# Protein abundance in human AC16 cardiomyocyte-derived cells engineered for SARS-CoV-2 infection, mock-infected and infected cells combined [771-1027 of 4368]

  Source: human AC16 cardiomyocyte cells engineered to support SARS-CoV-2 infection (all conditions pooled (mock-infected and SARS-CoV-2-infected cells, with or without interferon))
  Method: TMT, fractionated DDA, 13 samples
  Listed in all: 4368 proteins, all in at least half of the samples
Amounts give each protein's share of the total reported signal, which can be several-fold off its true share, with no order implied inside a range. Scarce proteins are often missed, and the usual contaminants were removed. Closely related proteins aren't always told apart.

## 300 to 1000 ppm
{"gene": "9b", "accession": "P0DTD2", "protein_name": "ORF9b protein", "organism": "Severe acute respiratory syndrome coronavirus 2"}
{"gene": "ACAT1", "accession": "P24752", "protein_name": "Acetyl-CoA acetyltransferase, mitochondrial", "organism": "Homo sapiens"}
{"gene": "ACSL4", "accession": "O60488", "protein_name": "Long-chain-fatty-acid--CoA ligase 4", "organism": "Homo sapiens"}
{"gene": "ALDOC", "accession": "P09972", "protein_name": "Fructose-bisphosphate aldolase C", "organism": "Homo sapiens"}
{"gene": "ANP32B", "accession": "Q92688", "protein_name": "Acidic leucine-rich nuclear phosphoprotein 32 family member B", "organism": "Homo sapiens"}
{"gene": "API5", "accession": "Q9BZZ5", "protein_name": "Apoptosis inhibitor 5", "organism": "Homo sapiens"}
{"gene": "ARFGAP3", "accession": "Q9NP61", "protein_name": "ADP-ribosylation factor GTPase-activating protein 3", "organism": "Homo sapiens"}
{"gene": "ATP2B1", "accession": "P20020", "protein_name": "Plasma membrane calcium-transporting ATPase 1", "organism": "Homo sapiens"}
{"gene": "ATP5F1C", "accession": "P36542", "protein_name": "ATP synthase F(1) complex subunit gamma, mitochondrial", "organism": "Homo sapiens"}
{"gene": "BAG2", "accession": "O95816", "protein_name": "BAG family molecular chaperone regulator 2", "organism": "Homo sapiens"}
{"gene": "BTF3", "accession": "P20290", "protein_name": "Transcription factor BTF3", "organism": "Homo sapiens"}
{"gene": "CCN2", "accession": "P29279", "protein_name": "CCN family member 2", "organism": "Homo sapiens"}
{"gene": "CD59", "accession": "P13987", "protein_name": "CD59 glycoprotein", "organism": "Homo sapiens"}
{"gene": "CDC42", "accession": "P60953", "protein_name": "Cell division control protein 42 homolog", "organism": "Homo sapiens"}
{"gene": "CIAPIN1", "accession": "Q6FI81", "protein_name": "Anamorsin", "organism": "Homo sapiens"}
{"gene": "CNP", "accession": "P09543", "protein_name": "2',3'-cyclic-nucleotide 3'-phosphodiesterase", "organism": "Homo sapiens"}
{"gene": "CYB5R3", "accession": "P00387", "protein_name": "NADH-cytochrome b5 reductase 3", "organism": "Homo sapiens"}
{"gene": "DBNL", "accession": "Q9UJU6", "protein_name": "Drebrin-like protein", "organism": "Homo sapiens"}
{"gene": "DDT/DDTL", "accession": "P30046", "protein_name": "D-dopachrome decarboxylase", "organism": "Homo sapiens"}
{"gene": "DDX23", "accession": "Q9BUQ8", "protein_name": "Probable ATP-dependent RNA helicase DDX23", "organism": "Homo sapiens"}
{"gene": "EFHD2", "accession": "Q96C19", "protein_name": "EF-hand domain-containing protein D2", "organism": "Homo sapiens"}
{"gene": "EIF3E", "accession": "P60228", "protein_name": "Eukaryotic translation initiation factor 3 subunit E", "organism": "Homo sapiens"}
{"gene": "EIF3J", "accession": "O75822", "protein_name": "Eukaryotic translation initiation factor 3 subunit J", "organism": "Homo sapiens"}
{"gene": "EIF4A3", "accession": "P38919", "protein_name": "Eukaryotic initiation factor 4A-III", "organism": "Homo sapiens"}
{"gene": "ENAH", "accession": "Q8N8S7", "protein_name": "Protein enabled homolog", "organism": "Homo sapiens"}
{"gene": "ERH", "accession": "P84090", "protein_name": "Enhancer of rudimentary homolog", "organism": "Homo sapiens"}
{"gene": "FARSB", "accession": "Q9NSD9", "protein_name": "Phenylalanine--tRNA ligase beta subunit", "organism": "Homo sapiens"}
{"gene": "G3BP2", "accession": "Q9UN86", "protein_name": "Ras GTPase-activating protein-binding protein 2", "organism": "Homo sapiens"}
{"gene": "GLOD4", "accession": "Q9HC38", "protein_name": "Glyoxalase domain-containing protein 4", "organism": "Homo sapiens"}
{"gene": "GRPEL1", "accession": "Q9HAV7", "protein_name": "GrpE protein homolog 1, mitochondrial", "organism": "Homo sapiens"}
{"gene": "H2BC21/H2BC3/H2BC17/…", "accession": "Q16778", "protein_name": "Histone H2B type 2-E", "organism": "Homo sapiens"}
{"gene": "HCFC1", "accession": "P51610", "protein_name": "Host cell factor 1", "organism": "Homo sapiens"}
{"gene": "HMGA1", "accession": "P17096", "protein_name": "High mobility group protein HMG-I/HMG-Y", "organism": "Homo sapiens"}
{"gene": "HMGN2", "accession": "P05204", "protein_name": "Non-histone chromosomal protein HMG-17", "organism": "Homo sapiens"}
{"gene": "HSPA2", "accession": "P54652", "protein_name": "Heat shock-related 70 kDa protein 2", "organism": "Homo sapiens"}
{"gene": "HUWE1", "accession": "Q7Z6Z7", "protein_name": "E3 ubiquitin-protein ligase HUWE1", "organism": "Homo sapiens"}
{"gene": "IARS1", "accession": "P41252", "protein_name": "Isoleucine--tRNA ligase, cytoplasmic", "organism": "Homo sapiens"}
{"gene": "IGF2BP3", "accession": "O00425", "protein_name": "Insulin-like growth factor 2 mRNA-binding protein 3", "organism": "Homo sapiens"}
{"gene": "IPO7", "accession": "O95373", "protein_name": "Importin-7", "organism": "Homo sapiens"}
{"gene": "IST1", "accession": "P53990", "protein_name": "IST1 homolog", "organism": "Homo sapiens"}
{"gene": "ITGAV", "accession": "P06756", "protein_name": "Integrin alpha-V", "organism": "Homo sapiens"}
{"gene": "KIF11", "accession": "P52732", "protein_name": "Kinesin-like protein KIF11", "organism": "Homo sapiens"}
{"gene": "KPNA2", "accession": "P52292", "protein_name": "Importin subunit alpha-1", "organism": "Homo sapiens"}
{"gene": "LMAN1", "accession": "P49257", "protein_name": "Protein ERGIC-53", "organism": "Homo sapiens"}
{"gene": "LRRFIP1", "accession": "Q32MZ4", "protein_name": "Leucine-rich repeat flightless-interacting protein 1", "organism": "Homo sapiens"}
{"gene": "LTA4H", "accession": "P09960", "protein_name": "Leukotriene A-4 hydrolase", "organism": "Homo sapiens"}
{"gene": "MCTS1/MCTS2", "accession": "Q9ULC4", "protein_name": "Malignant T-cell-amplified sequence 1", "organism": "Homo sapiens"}
{"gene": "MTAP", "accession": "Q13126", "protein_name": "S-methyl-5'-thioadenosine phosphorylase", "organism": "Homo sapiens"}
{"gene": "MYO1E", "accession": "Q12965", "protein_name": "Unconventional myosin-Ie", "organism": "Homo sapiens"}
{"gene": "NAGK", "accession": "Q9UJ70", "protein_name": "N-acetyl-D-glucosamine kinase", "organism": "Homo sapiens"}
{"gene": "NEK7", "accession": "Q8TDX7", "protein_name": "Serine/threonine-protein kinase Nek7", "organism": "Homo sapiens"}
{"gene": "NOP56", "accession": "O00567", "protein_name": "Nucleolar protein 56", "organism": "Homo sapiens"}
{"gene": "NUP93", "accession": "Q8N1F7", "protein_name": "Nuclear pore complex protein Nup93", "organism": "Homo sapiens"}
{"gene": "PABPN1", "accession": "Q86U42", "protein_name": "Polyadenylate-binding protein 2", "organism": "Homo sapiens"}
{"gene": "PITPNB", "accession": "P48739", "protein_name": "Phosphatidylinositol transfer protein beta isoform", "organism": "Homo sapiens"}
{"gene": "PITRM1", "accession": "Q5JRX3", "protein_name": "Presequence protease, mitochondrial", "organism": "Homo sapiens"}
{"gene": "PPP2CA", "accession": "P67775", "protein_name": "Serine/threonine-protein phosphatase 2A catalytic subunit alpha isoform", "organism": "Homo sapiens"}
{"gene": "PRDX2", "accession": "P32119", "protein_name": "Peroxiredoxin-2", "organism": "Homo sapiens"}
{"gene": "PRDX4", "accession": "Q13162", "protein_name": "Peroxiredoxin-4", "organism": "Homo sapiens"}
{"gene": "PSAP", "accession": "P07602", "protein_name": "Prosaposin", "organism": "Homo sapiens"}
{"gene": "PSMA3", "accession": "P25788", "protein_name": "Proteasome subunit alpha type-3", "organism": "Homo sapiens"}
{"gene": "PSMB1", "accession": "P20618", "protein_name": "Proteasome subunit beta type-1", "organism": "Homo sapiens"}
{"gene": "PSMC4", "accession": "P43686", "protein_name": "26S proteasome regulatory subunit 6B", "organism": "Homo sapiens"}
{"gene": "PSMD13", "accession": "Q9UNM6", "protein_name": "26S proteasome non-ATPase regulatory subunit 13", "organism": "Homo sapiens"}
{"gene": "PSME3", "accession": "P61289", "protein_name": "Proteasome activator complex subunit 3", "organism": "Homo sapiens"}
{"gene": "RBM28", "accession": "Q9NW13", "protein_name": "RNA-binding protein 28", "organism": "Homo sapiens"}
{"gene": "RCC1", "accession": "P18754", "protein_name": "Regulator of chromosome condensation", "organism": "Homo sapiens"}
{"gene": "RFC3", "accession": "P40938", "protein_name": "Replication factor C subunit 3", "organism": "Homo sapiens"}
{"gene": "RHOC", "accession": "P08134", "protein_name": "Rho-related GTP-binding protein RhoC", "organism": "Homo sapiens"}
{"gene": "RPL14", "accession": "P50914", "protein_name": "Large ribosomal subunit protein eL14", "organism": "Homo sapiens"}
{"gene": "RPL26", "accession": "P61254", "protein_name": "Large ribosomal subunit protein uL24", "organism": "Homo sapiens"}
{"gene": "RPL35", "accession": "P42766", "protein_name": "Large ribosomal subunit protein uL29", "organism": "Homo sapiens"}
{"gene": "RPL38", "accession": "P63173", "protein_name": "Large ribosomal subunit protein eL38", "organism": "Homo sapiens"}
{"gene": "RPS15", "accession": "P62841", "protein_name": "Small ribosomal subunit protein uS19", "organism": "Homo sapiens"}
{"gene": "RPS15A", "accession": "P62244", "protein_name": "Small ribosomal subunit protein uS8", "organism": "Homo sapiens"}
{"gene": "RPS25", "accession": "P62851", "protein_name": "Small ribosomal subunit protein eS25", "organism": "Homo sapiens"}
{"gene": "RRM1", "accession": "P23921", "protein_name": "Ribonucleoside-diphosphate reductase large subunit", "organism": "Homo sapiens"}
{"gene": "S100A11", "accession": "P31949", "protein_name": "Protein S100-A11", "organism": "Homo sapiens"}
{"gene": "SART1", "accession": "O43290", "protein_name": "U4/U6.U5 tri-snRNP-associated protein 1", "organism": "Homo sapiens"}
{"gene": "SERPINE1", "accession": "P05121", "protein_name": "Plasminogen activator inhibitor 1", "organism": "Homo sapiens"}
{"gene": "SKP1", "accession": "P63208", "protein_name": "S-phase kinase-associated protein 1", "organism": "Homo sapiens"}
{"gene": "SRSF3", "accession": "P84103", "protein_name": "Serine/arginine-rich splicing factor 3", "organism": "Homo sapiens"}
{"gene": "TBCB", "accession": "Q99426", "protein_name": "Tubulin-folding cofactor B", "organism": "Homo sapiens"}
{"gene": "THUMPD1", "accession": "Q9NXG2", "protein_name": "THUMP domain-containing protein 1", "organism": "Homo sapiens"}
{"gene": "TTC1", "accession": "Q99614", "protein_name": "Tetratricopeptide repeat protein 1", "organism": "Homo sapiens"}
{"gene": "U2AF1", "accession": "Q01081", "protein_name": "Splicing factor U2AF 35 kDa subunit", "organism": "Homo sapiens"}
{"gene": "UBA2", "accession": "Q9UBT2", "protein_name": "SUMO-activating enzyme subunit 2", "organism": "Homo sapiens"}
{"gene": "UGP2", "accession": "Q16851", "protein_name": "UTP--glucose-1-phosphate uridylyltransferase", "organism": "Homo sapiens"}
{"gene": "UQCRB", "accession": "P14927", "protein_name": "Cytochrome b-c1 complex subunit 7", "organism": "Homo sapiens"}
{"gene": "WARS1", "accession": "P23381", "protein_name": "Tryptophan--tRNA ligase, cytoplasmic", "organism": "Homo sapiens"}
{"gene": "YWHAG", "accession": "P61981", "protein_name": "14-3-3 protein gamma", "organism": "Homo sapiens"}
{"gene": "ZC3H15", "accession": "Q8WU90", "protein_name": "Zinc finger CCCH domain-containing protein 15", "organism": "Homo sapiens"}
{"gene": "ZFR", "accession": "Q96KR1", "protein_name": "Zinc finger RNA-binding protein", "organism": "Homo sapiens"}

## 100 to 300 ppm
{"gene_name": "ACSL3", "accession": "O95573", "protein": "Fatty acid CoA ligase Acsl3"}
{"gene_name": "ADSS2", "accession": "P30520", "protein": "Adenylosuccinate synthetase isozyme 2"}
{"gene_name": "AFG3L2", "accession": "Q9Y4W6", "protein": "Mitochondrial inner membrane m-AAA protease component AFG3L2"}
{"gene_name": "AIP", "accession": "O00170", "protein": "AH receptor-interacting protein"}
{"gene_name": "AP3D1", "accession": "O14617", "protein": "AP-3 complex subunit delta-1"}
{"gene_name": "ATP6V1B2", "accession": "P21281", "protein": "V-type proton ATPase subunit B, brain isoform"}
{"gene_name": "BCAP31", "accession": "P51572", "protein": "B-cell receptor-associated protein 31"}
{"gene_name": "BZW1", "accession": "Q7L1Q6", "protein": "eIF5-mimic protein 2"}
{"gene_name": "CAPG", "accession": "P40121", "protein": "Macrophage-capping protein"}
{"gene_name": "CAPZA2", "accession": "P47755", "protein": "F-actin-capping protein subunit alpha-2"}
{"gene_name": "CARS1", "accession": "P49589", "protein": "Cysteine--tRNA ligase, cytoplasmic"}
{"gene_name": "CCDC124", "accession": "Q96CT7", "protein": "Coiled-coil domain-containing protein 124"}
{"gene_name": "CD2AP", "accession": "Q9Y5K6", "protein": "CD2-associated protein"}
{"gene_name": "CLTB", "accession": "P09497", "protein": "Clathrin light chain B"}
{"gene_name": "CNDP2", "accession": "Q96KP4", "protein": "Cytosolic non-specific dipeptidase"}
{"gene_name": "COL1A1", "accession": "P02452", "protein": "Collagen alpha-1(I) chain"}
{"gene_name": "COMT", "accession": "P21964", "protein": "Catechol O-methyltransferase"}
{"gene_name": "COPS8", "accession": "Q99627", "protein": "COP9 signalosome complex subunit 8"}
{"gene_name": "CPOX", "accession": "P36551", "protein": "Oxygen-dependent coproporphyrinogen-III oxidase, mitochondrial"}
{"gene_name": "CRYZ", "accession": "Q08257", "protein": "Quinone oxidoreductase"}
{"gene_name": "CSNK2A2", "accession": "P19784", "protein": "Casein kinase II subunit alpha'"}
{"gene_name": "CSRP2", "accession": "Q16527", "protein": "Cysteine and glycine-rich protein 2"}
{"gene_name": "CSTB", "accession": "P04080", "protein": "Cystatin-B"}
{"gene_name": "CTNNB1", "accession": "P35222", "protein": "Catenin beta-1"}
{"gene_name": "DDAH1", "accession": "O94760", "protein": "N(G),N(G)-dimethylarginine dimethylaminohydrolase 1"}
{"gene_name": "DDB1", "accession": "Q16531", "protein": "DNA damage-binding protein 1"}
{"gene_name": "DDX24", "accession": "Q9GZR7", "protein": "ATP-dependent RNA helicase DDX24"}
{"gene_name": "DDX27", "accession": "Q96GQ7", "protein": "Probable ATP-dependent RNA helicase DDX27"}
{"gene_name": "DDX6", "accession": "P26196", "protein": "Probable ATP-dependent RNA helicase DDX6"}
{"gene_name": "DNAJB11", "accession": "Q9UBS4", "protein": "DnaJ homolog subfamily B member 11"}
{"gene_name": "DNAJB4", "accession": "Q9UDY4", "protein": "DnaJ homolog subfamily B member 4"}
{"gene_name": "DNM1L", "accession": "O00429", "protein": "Dynamin-1-like protein"}
{"gene_name": "DNM2", "accession": "P50570", "protein": "Dynamin-2"}
{"gene_name": "DYNC1I2", "accession": "Q13409", "protein": "Cytoplasmic dynein 1 intermediate chain 2"}
{"gene_name": "DYNC1LI1", "accession": "Q9Y6G9", "protein": "Cytoplasmic dynein 1 light intermediate chain 1"}
{"gene_name": "ECI2", "accession": "O75521", "protein": "Enoyl-CoA delta isomerase 2"}
{"gene_name": "ECPAS", "accession": "Q5VYK3", "protein": "Proteasome adapter and scaffold protein ECM29"}
{"gene_name": "EGFR", "accession": "P00533", "protein": "Epidermal growth factor receptor"}
{"gene_name": "EHD4", "accession": "Q9H223", "protein": "EH domain-containing protein 4"}
{"gene_name": "EIF2AK2", "accession": "P19525", "protein": "Interferon-induced, double-stranded RNA-activated protein kinase"}
{"gene_name": "EIF3M", "accession": "Q7L2H7", "protein": "Eukaryotic translation initiation factor 3 subunit M"}
{"gene_name": "EIF4H", "accession": "Q15056", "protein": "Eukaryotic translation initiation factor 4H"}
{"gene_name": "EMD", "accession": "P50402", "protein": "Emerin"}
{"gene_name": "ERBIN", "accession": "Q96RT1", "protein": "Erbin"}
{"gene_name": "ESD", "accession": "P10768", "protein": "S-formylglutathione hydrolase"}
{"gene_name": "ESYT1", "accession": "Q9BSJ8", "protein": "Extended synaptotagmin-1"}
{"gene_name": "ETFB", "accession": "P38117", "protein": "Electron transfer flavoprotein subunit beta"}
{"gene_name": "EXOSC10", "accession": "Q01780", "protein": "Exosome complex component 10"}
{"gene_name": "FAM98A", "accession": "Q8NCA5", "protein": "Protein FAM98A"}
{"gene_name": "FDPS", "accession": "P14324", "protein": "Farnesyl pyrophosphate synthase"}
{"gene_name": "FERMT2", "accession": "Q96AC1", "protein": "Fermitin family homolog 2"}
{"gene_name": "FKBP8", "accession": "Q14318", "protein": "Peptidyl-prolyl cis-trans isomerase FKBP8"}
{"gene_name": "FKBP9", "accession": "O95302", "protein": "Peptidyl-prolyl cis-trans isomerase FKBP9"}
{"gene_name": "GIGYF2", "accession": "Q6Y7W6", "protein": "GRB10-interacting GYF protein 2"}
{"gene_name": "GPD2", "accession": "P43304", "protein": "Glycerol-3-phosphate dehydrogenase, mitochondrial"}
{"gene_name": "GSS", "accession": "P48637", "protein": "Glutathione synthetase"}
{"gene_name": "GSTO1", "accession": "P78417", "protein": "Glutathione S-transferase omega-1"}
{"gene_name": "H1-3", "accession": "P16402", "protein": "Histone H1.3"}
{"gene_name": "HARS1", "accession": "P12081", "protein": "Histidine--tRNA ligase, cytoplasmic"}
{"gene_name": "HINT1", "accession": "P49773", "protein": "Adenosine 5'-monophosphoramidase HINT1"}
{"gene_name": "HMGB3", "accession": "O15347", "protein": "High mobility group protein B3"}
{"gene_name": "HMOX2", "accession": "P30519", "protein": "Heme oxygenase 2"}
{"gene_name": "HSD17B10", "accession": "Q99714", "protein": "3-hydroxyacyl-CoA dehydrogenase type-2"}
{"gene_name": "HSD17B4", "accession": "P51659", "protein": "Peroxisomal multifunctional enzyme type 2"}
{"gene_name": "IDH1", "accession": "O75874", "protein": "Isocitrate dehydrogenase [NADP] cytoplasmic"}
{"gene_name": "IGF2BP1", "accession": "Q9NZI8", "protein": "Insulin-like growth factor 2 mRNA-binding protein 1"}
{"gene_name": "IGF2R", "accession": "P11717", "protein": "Cation-independent mannose-6-phosphate receptor"}
{"gene_name": "ILKAP", "accession": "Q9H0C8", "protein": "Integrin-linked kinase-associated serine/threonine phosphatase 2C"}
{"gene_name": "KIFC1", "accession": "Q9BW19", "protein": "Kinesin-like protein KIFC1"}
{"gene_name": "LIG1", "accession": "P18858", "protein": "DNA ligase 1"}
{"gene_name": "LONP1", "accession": "P36776", "protein": "Lon protease homolog, mitochondrial"}
{"gene_name": "LPP", "accession": "Q93052", "protein": "Lipoma-preferred partner"}
{"gene_name": "LRRC47", "accession": "Q8N1G4", "protein": "Leucine-rich repeat-containing protein 47"}
{"gene_name": "LUZP1", "accession": "Q86V48", "protein": "Leucine zipper protein 1"}
{"gene_name": "MAP2K3", "accession": "P46734", "protein": "Dual specificity mitogen-activated protein kinase kinase 3"}
{"gene_name": "MAPK1", "accession": "P28482", "protein": "Mitogen-activated protein kinase 1"}
{"gene_name": "MESD", "accession": "Q14696", "protein": "LRP chaperone MESD"}
{"gene_name": "MTREX", "accession": "P42285", "protein": "Exosome RNA helicase MTR4"}
{"gene_name": "NAPA", "accession": "P54920", "protein": "Alpha-soluble NSF attachment protein"}
{"gene_name": "NSUN2", "accession": "Q08J23", "protein": "RNA cytosine C(5)-methyltransferase NSUN2"}
{"gene_name": "NUCB1", "accession": "Q02818", "protein": "Nucleobindin-1"}
{"gene_name": "NUDT21", "accession": "O43809", "protein": "Cleavage and polyadenylation specificity factor subunit 5"}
{"gene_name": "PAPSS1", "accession": "O43252", "protein": "Bifunctional 3'-phosphoadenosine 5'-phosphosulfate synthase 1"}
{"gene_name": "PBDC1", "accession": "Q9BVG4", "protein": "Protein PBDC1"}
{"gene_name": "PCNP", "accession": "Q8WW12", "protein": "PEST proteolytic signal-containing nuclear protein"}
{"gene_name": "PDHB", "accession": "P11177", "protein": "Pyruvate dehydrogenase E1 component subunit beta, mitochondrial"}
{"gene_name": "PDLIM4", "accession": "P50479", "protein": "PDZ and LIM domain protein 4"}
{"gene_name": "PFDN2", "accession": "Q9UHV9", "protein": "Prefoldin subunit 2"}
{"gene_name": "PFKL", "accession": "P17858", "protein": "ATP-dependent 6-phosphofructokinase, liver type"}
{"gene_name": "PGM3", "accession": "O95394", "protein": "Phosphoacetylglucosamine mutase"}
{"gene_name": "PGRMC1", "accession": "O00264", "protein": "Membrane-associated progesterone receptor component 1"}
{"gene_name": "PIN1", "accession": "Q13526", "protein": "Peptidyl-prolyl cis-trans isomerase NIMA-interacting 1"}
{"gene_name": "PNN", "accession": "Q9H307", "protein": "Pinin"}
{"gene_name": "POLDIP3", "accession": "Q9BY77", "protein": "Polymerase delta-interacting protein 3"}
{"gene_name": "PPP1R8", "accession": "Q12972", "protein": "Nuclear inhibitor of protein phosphatase 1"}
{"gene_name": "PRDX3", "accession": "P30048", "protein": "Thioredoxin-dependent peroxide reductase, mitochondrial"}
{"gene_name": "PRDX5", "accession": "P30044", "protein": "Peroxiredoxin-5, mitochondrial"}
{"gene_name": "PRKAR2A", "accession": "P13861", "protein": "cAMP-dependent protein kinase type II-alpha regulatory subunit"}
{"gene_name": "PRMT1", "accession": "Q99873", "protein": "Protein arginine N-methyltransferase 1"}
{"gene_name": "PSAT1", "accession": "Q9Y617", "protein": "Phosphoserine aminotransferase"}
{"gene_name": "PSMA4", "accession": "P25789", "protein": "Proteasome subunit alpha type-4"}
{"gene_name": "PSMB7", "accession": "Q99436", "protein": "Proteasome subunit beta type-7"}
{"gene_name": "PSMD12", "accession": "O00232", "protein": "26S proteasome non-ATPase regulatory subunit 12"}
{"gene_name": "PSMD9", "accession": "O00233", "protein": "26S proteasome non-ATPase regulatory subunit 9"}
{"gene_name": "PTK7", "accession": "Q13308", "protein": "Inactive tyrosine-protein kinase 7"}
{"gene_name": "PTPN1", "accession": "P18031", "protein": "Tyrosine-protein phosphatase non-receptor type 1"}
{"gene_name": "QKI", "accession": "Q96PU8", "protein": "KH domain-containing RNA-binding protein QKI"}
{"gene_name": "RAB11B/RAB11A", "accession": "Q15907", "protein": "Ras-related protein Rab-11B"}
{"gene_name": "RAB2A", "accession": "P61019", "protein": "Ras-related protein Rab-2A"}
{"gene_name": "RAB6A/RAB6B", "accession": "P20340", "protein": "Ras-related protein Rab-6A"}
{"gene_name": "RACGAP1", "accession": "Q9H0H5", "protein": "Rac GTPase-activating protein 1"}
{"gene_name": "RAD50", "accession": "Q92878", "protein": "DNA repair protein RAD50"}
{"gene_name": "RAP1B/RAP1BL", "accession": "P61224", "protein": "Ras-related protein Rap-1b"}
{"gene_name": "RBM12", "accession": "Q9NTZ6", "protein": "RNA-binding protein 12"}
{"gene_name": "RBM22", "accession": "Q9NW64", "protein": "Pre-mRNA-splicing factor RBM22"}
{"gene_name": "RCN3", "accession": "Q96D15", "protein": "Reticulocalbin-3"}
{"gene_name": "REXO2", "accession": "Q9Y3B8", "protein": "Oligoribonuclease, mitochondrial"}
{"gene_name": "RFC1", "accession": "P35251", "protein": "Replication factor C subunit 1"}
{"gene_name": "RFC4", "accession": "P35249", "protein": "Replication factor C subunit 4"}
{"gene_name": "RNPEP", "accession": "Q9H4A4", "protein": "Aminopeptidase B"}
{"gene_name": "RPA2", "accession": "P15927", "protein": "Replication protein A 32 kDa subunit"}
{"gene_name": "RPA3", "accession": "P35244", "protein": "Replication protein A 14 kDa subunit"}
{"gene_name": "RPL34", "accession": "P49207", "protein": "Large ribosomal subunit protein eL34"}
{"gene_name": "RPL37A", "accession": "P61513", "protein": "Large ribosomal subunit protein eL43"}
{"gene_name": "RPS18", "accession": "P62269", "protein": "Small ribosomal subunit protein uS13"}
{"gene_name": "RRS1", "accession": "Q15050", "protein": "Ribosome biogenesis regulatory protein homolog"}
{"gene_name": "RTF1", "accession": "Q92541", "protein": "RNA polymerase-associated protein RTF1 homolog"}
{"gene_name": "SAP18", "accession": "O00422", "protein": "Histone deacetylase complex subunit SAP18"}
{"gene_name": "SARNP", "accession": "P82979", "protein": "SAP domain-containing ribonucleoprotein"}
{"gene_name": "SART3", "accession": "Q15020", "protein": "Spliceosome associated factor 3, U4/U6 recycling protein"}
{"gene_name": "SCRN1", "accession": "Q12765", "protein": "Secernin-1"}
{"gene_name": "SEC23A", "accession": "Q15436", "protein": "Protein transport protein Sec23A"}
{"gene_name": "SERPINB6", "accession": "P35237", "protein": "Serpin B6"}
{"gene_name": "SGTA", "accession": "O43765", "protein": "Small glutamine-rich tetratricopeptide repeat-containing protein alpha"}
{"gene_name": "SLC25A3", "accession": "F8VVM2", "protein": "Solute carrier family 25 member 3"}
{"gene_name": "SMARCC2", "accession": "Q8TAQ2", "protein": "SWI/SNF complex subunit SMARCC2"}
{"gene_name": "SMS", "accession": "P52788", "protein": "Spermine synthase"}
{"gene_name": "SMTN", "accession": "P53814", "protein": "Smoothelin"}
{"gene_name": "SNRPA1", "accession": "P09661", "protein": "U2 small nuclear ribonucleoprotein A'"}
{"gene_name": "SNU13", "accession": "P55769", "protein": "NHP2-like protein 1"}
{"gene_name": "SNX5", "accession": "Q9Y5X3", "protein": "Sorting nexin-5"}
{"gene_name": "SPECC1L", "accession": "Q69YQ0", "protein": "Cytospin-A"}
{"gene_name": "SRRM1", "accession": "Q8IYB3", "protein": "Serine/arginine repetitive matrix protein 1"}
{"gene_name": "STAM", "accession": "Q92783", "protein": "Signal transducing adapter molecule 1"}
{"gene_name": "STOML2", "accession": "Q9UJZ1", "protein": "Stomatin-like protein 2, mitochondrial"}
{"gene_name": "STXBP1", "accession": "P61764", "protein": "Syntaxin-binding protein 1"}
{"gene_name": "SUCLG1", "accession": "P53597", "protein": "Succinate--CoA ligase [ADP/GDP-forming] subunit alpha, mitochondrial"}
{"gene_name": "SUMO2", "accession": "P61956", "protein": "Small ubiquitin-related modifier 2"}
{"gene_name": "TAX1BP3", "accession": "O14907", "protein": "Tax1-binding protein 3"}
{"gene_name": "TFAM", "accession": "Q00059", "protein": "Transcription factor A, mitochondrial"}
{"gene_name": "TGFB1I1", "accession": "O43294", "protein": "Transforming growth factor beta-1-induced transcript 1 protein"}
{"gene_name": "TNKS1BP1", "accession": "Q9C0C2", "protein": "182 kDa tankyrase-1-binding protein"}
{"gene_name": "TOR1AIP1", "accession": "Q5JTV8", "protein": "Torsin-1A-interacting protein 1"}
{"gene_name": "TP53", "accession": "P04637", "protein": "Cellular tumor antigen p53"}
{"gene_name": "TRIM25", "accession": "Q14258", "protein": "E3 ubiquitin/ISG15 ligase TRIM25"}
{"gene_name": "TXNDC12", "accession": "O95881", "protein": "Thioredoxin domain-containing protein 12"}
{"gene_name": "U2SURP", "accession": "O15042", "protein": "U2 snRNP-associated SURP motif-containing protein"}
{"gene_name": "UBE2M", "accession": "P61081", "protein": "NEDD8-conjugating enzyme Ubc12"}
{"gene_name": "UBE2V1", "accession": "Q13404", "protein": "Ubiquitin-conjugating enzyme E2 variant 1"}
{"gene_name": "UGGT1", "accession": "Q9NYU2", "protein": "UDP-glucose:glycoprotein glucosyltransferase 1"}
{"gene_name": "VDAC3", "accession": "Q9Y277", "protein": "Non-selective voltage-gated ion channel VDAC3"}
{"gene_name": "VPS4B", "accession": "O75351", "protein": "Vacuolar protein sorting-associated protein 4B"}
{"gene_name": "WASHC2A", "accession": "Q641Q2", "protein": "WASH complex subunit 2A"}
{"gene_name": "ZNF326", "accession": "Q5BKZ1", "protein": "DBIRD complex subunit ZNF326"}